## Mus musculus Gdap1 (Ganglioside-induced differentiation-associated protein 1)

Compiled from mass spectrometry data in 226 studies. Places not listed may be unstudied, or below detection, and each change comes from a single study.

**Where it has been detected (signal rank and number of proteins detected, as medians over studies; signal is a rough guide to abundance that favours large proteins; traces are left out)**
  primary neurons; no. 690 of 9200 (1 study)
  cortex; no. 670 of 4200 (3 studies, 660 to 1800)
  hippocampal neurons; no. 890 of 7300 (2 studies, 820 to 960)
  hypothalamus; no. 740 of 5000 (8 studies, middle half 610 to 900)
  frontal cortex; no. 810 of 5400 (2 studies, 490 to 1100)
  striatum; no. 810 of 4900 (10 studies, middle half 660 to 930)
  brainstem; no. 830 of 5000 (2 studies, 710 to 960)
  ventral tegmental area; no. 690 of 3200 (1 study)
  dorsal root ganglion; no. 1100 of 7900 (3 studies, 880 to 1200)
  corpus callosum; no. 930 of 5100 (2 studies, 870 to 980)
  hippocampus; no. 860 of 4300 (42 studies, middle half 720 to 1100)
  thalamus; no. 950 of 5200 (2 studies, 700 to 1200)
  prefrontal cortex; no. 1000 of 5600 (4 studies, 710 to 1500)
  forebrain excitatory neurons; no. 930 of 4700 (1 study)
  cultured hippocampal neurons; no. 950 of 4400 (1 study)
  cerebral cortex; no. 990 of 4500 (15 studies, middle half 830 to 1300)
  brain; no. 1100 of 5000 (43 studies, middle half 780 to 1400)
  motor cortex; no. 700 of 2100 (1 study)
  hippocampal CA pyramidal cell layer; no. 940 of 3800 (1 study)
  cerebellum; no. 930 of 3600 (11 studies, middle half 720 to 1200)
  spinal cord; no. 890 of 3300 (6 studies, 500 to 2100)
  MIN6 cells; no. 1500 of 8300 (1 study)
  cortico-hippocampal neurons; no. 990 of 3800 (1 study)
  neuroblastoma tumor; no. 1500 of 8200 (2 studies, 300 to 2700)
  olfactory bulb; no. 1000 of 3600 (3 studies, 720 to 1100)
  medial forebrain bundle; no. 670 of 1500 (1 study)
  dentate gyrus; no. 1100 of 3800 (2 studies, 510 to 1600)
  cortical neurons; no. 1300 of 5200 (8 studies, middle half 1000 to 1500)
  nucleus accumbens; no. 780 of 1700 (4 studies, 650 to 1300)
  Purkinje cells; no. 980 of 2600 (1 study)
  cortical cultures; no. 1200 of 4200 (1 study)
  ventral mesencephalon; no. 760 of 1500 (1 study)
  mixed forebrain culture; no. 1200 of 3300 (1 study)
  cortical cultures (Mus musculus with Human alphaherpesvirus 1); no. 1300 of 4100 (1 study)
  retina; no. 1500 of 4800 (7 studies, 990 to 2500)
  dentate gyrus granule cell layer; no. 1400 of 3700 (1 study)
  pancreatic islets; no. 1700 of 5900 (5 studies, 640 to 1800)
  mammary xenograft tumor (Homo sapiens with Mus musculus); no. 2100 of 8100 (1 study)
  hippocampal slice culture; no. 1000 of 1700 (1 study)
  cortical neurons (Mus musculus with West Nile virus); no. 1700 of 4800 (1 study)
  caudate putamen; no. 950 of 1500 (1 study)
  medial prefrontal cortex; no. 1200 of 2400 (1 study)
  inhibitory forebrain neurons; no. 1600 of 3800 (1 study)
  forebrain; no. 1800 of 4700 (2 studies, 1200 to 2400)
  circle of Willis; no. 1900 of 4000 (1 study)
  sciatic nerve; no. 2600 of 7000 (3 studies, 2200 to 2800)
  midbrain; no. 2300 of 5100 (1 study)
  oocytes; no. 2000 of 3800 (2 studies, 1600 to 2400)
  neural retina; no. 2700 of 6200 (2 studies, 1200 to 4200)
  femur; no. 2800 of 6200 (1 study)
  Neuro-2a cells; no. 3400 of 7200 (2 studies, 3000 to 3800)
  forearm bone; no. 3200 of 6400 (1 study)
  embryonic cerebral cortex; no. 3200 of 6200 (2 studies, 2900 to 3600)
  NSC-34 cells; no. 3400 of 6300 (1 study)
  brain endothelial cells; no. 3600 of 6400 (2 studies, 3400 to 3700)
  astrocytes; no. 3600 of 6200 (1 study)
  late 1-cell embryo; no. 3500 of 5200 (2 studies, 3400 to 3500)
  microglia; no. 4200 of 7800 (2 studies, 2400 to 6000)
  pelvis; no. 4000 of 6100 (1 study)
  mini-oocytes; no. 4100 of 6000 (1 study)
  tenocytes; no. 4300 of 6200 (1 study)

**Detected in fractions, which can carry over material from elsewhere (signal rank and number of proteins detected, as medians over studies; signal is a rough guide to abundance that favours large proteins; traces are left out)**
  hippocampus, autophagic vesicles; no. 120 of 1800 (1 study)
  striatum, synaptic membranes; no. 270 of 2700 (2 studies, 250 to 290)
  prefrontal cortex, synaptic membranes; no. 300 of 3100 (1 study)
  brain, mitochondria; no. 270 of 2400 (3 studies, 140 to 320)
  striatum, synaptosomes; no. 400 of 4300 (2 studies, 220 to 580)
  cortical neuron soma, soma; no. 470 of 5800 (1 study)
  cortical neuron neurites, neurites; no. 410 of 4500 (1 study)
  brain, peptide fraction (molecular weight cut-off filtrate); no. 160 of 630 (1 study)
  forebrain, integral membranes; no. 300 of 1900 (1 study)
  cerebral cortex, synaptosomes; no. 640 of 8100 (1 study)
  striatum, synaptic mitochondria; no. 230 of 1000 (1 study)
  brain and spinal cord, myelin; no. 480 of 4400 (1 study)
  striatum synaptosomes, synaptosomes; no. 370 of 2500 (1 study)
  hippocampus, synaptic membranes; no. 420 of 2900 (1 study)
  synaptosomes; no. 440 of 3000 (1 study)
  cerebellum, synaptic membranes; no. 470 of 3000 (1 study)
  hippocampus, synaptosomes; no. 520 of 3100 (5 studies, 180 to 1100)
  cerebral cortex, synaptoneurosomes; no. 700 of 5500 (2 studies, 470 to 930)
  hippocampus, FACS-sorted mossy fiber synaptosomes; no. 470 of 2400 (1 study)
  inferior colliculus, synaptosome-enriched P2 fraction; no. 760 of 4700 (1 study)
  brain, synaptosomes; no. 480 of 1800 (1 study)
  hippocampus, P2 membrane fraction; no. 620 of 2900 (1 study)
  brain, membranes; no. 730 of 3900 (3 studies, 530 to 910)
  brain, synaptic vesicles; no. 730 of 3100 (1 study)
  brain, synaptoneurosomes; no. 920 of 4300 (1 study)
  frontal cortex, synaptosomes; no. 820 of 3100 (1 study)
  cerebral cortex, cytosol; no. 2100 of 8200 (1 study)

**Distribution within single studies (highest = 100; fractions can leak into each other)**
  brain 100, liver 17, kidney 10
  brain 100, liver 17, kidney 12
  brain 100, large intestine 18
  dorsal spinal cord 100, dorsal root ganglion 35, sciatic nerve 15

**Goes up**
  oxaliplatin (50 uM, 48 h) vs vehicle, in cultured dorsal root ganglion explants of adult wild-type mice: 1.5x (n=4)
  E15.5 vs E14, in neocortex lysate of CD-1 mice: 2x (n=3)
  P0 vs E17, in neocortex lysate of CD-1 mice: 1.5x (n=3)
  postnatal day 15 vs day 10, in oocytes isolated from mouse ovaries: 2.3x (n=6)

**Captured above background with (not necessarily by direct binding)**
  astrocyte TurboID endfoot pull-down vs tdTomato control pull-down, both LPS-injected, in streptavidin pull-downs of biotinylated proteins from isolated cortical blood vessels of adult mice with astrocyte-specific AAV expression: quantified only in TurboID LPS (n=3)

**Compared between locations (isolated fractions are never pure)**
  brain capillary fraction vs whole brain lysate, in Mus musculus: 6.1x lower (n=4)
  isolated brain endothelial cells vs full brain tissue, in Mus musculus: 26x lower (n=4)
  dorsal spinal cord vs dorsal root ganglia, in Mus musculus: 2.9x higher (n=6)
  kidney vs brain, in Mus musculus: 10x lower (n=2)
  kidney vs brain, in Mus musculus: 8.2x lower (n=2)
  liver vs brain, in Mus musculus: 5.9x lower (n=2)